Title: Schizosaccharomyces pombe kap114 – Importin subunit beta-5 [Q10297]

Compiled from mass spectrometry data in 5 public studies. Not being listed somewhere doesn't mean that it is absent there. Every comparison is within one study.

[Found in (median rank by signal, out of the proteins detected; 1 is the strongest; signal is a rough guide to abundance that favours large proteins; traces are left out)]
- cultured cells: no. 1200 of 2400 (3 studies, 570 to 1200)

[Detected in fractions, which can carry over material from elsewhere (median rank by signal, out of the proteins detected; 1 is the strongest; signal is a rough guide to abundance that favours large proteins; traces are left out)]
- cultured cells, culture medium: no. 810 of 2800 (1 study)

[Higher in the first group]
- phosphate starvation for 12 h vs phosphate-replete medium [culture medium of Schizosaccharomyces pombe cells grown in defined synthetic medium for 12 h]: 2.2× (n=3)

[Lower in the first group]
- phosphate-free medium for 24 h vs before starvation [Schizosaccharomyces pombe whole-cell lysates]: 1.3×